Title: Gallus gallus LRBA – LPS responsive beige-like anchor protein

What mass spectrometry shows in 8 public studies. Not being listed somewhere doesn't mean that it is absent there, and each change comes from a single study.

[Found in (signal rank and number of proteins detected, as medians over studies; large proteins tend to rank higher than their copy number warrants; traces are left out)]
bursa of Fabricius (Gallus gallus with Reticuloendotheliosis virus)  no. 340 of 5600 (1 study)
midbrain  no. 1800 of 5800 (1 study)
DT40 cells  no. 2300 of 5100 (2 studies, 2000 to 2700)
chondrogenic micromass culture  no. 2800 of 5900 (1 study)
liver  no. 3200 of 5300 (1 study)
brain  no. 4400 of 6300 (1 study)

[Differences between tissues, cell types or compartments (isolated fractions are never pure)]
Gallus gallus embryo cells; migrasomes (collagen) vs cell body: 1.4x lower (n=3)